**Thiamine repressible genes regulatory protein thi1 (thi1) in Schizosaccharomyces pombe [P36598]**

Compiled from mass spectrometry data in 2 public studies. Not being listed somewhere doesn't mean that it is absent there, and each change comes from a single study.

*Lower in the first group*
phosphate-free medium for 8 h vs before starvation, in Schizosaccharomyces pombe whole-cell lysates: 1.3-fold
phosphate-free medium for 12 h vs before starvation, in Schizosaccharomyces pombe whole-cell lysates: 1.4-fold
phosphate-free medium for 24 h vs before starvation, in Schizosaccharomyces pombe whole-cell lysates: 1.6-fold
phosphate starvation for 12 h vs phosphate-replete medium, in culture medium of Schizosaccharomyces pombe cells grown in defined synthetic medium for 12 h: 4-fold (n=3)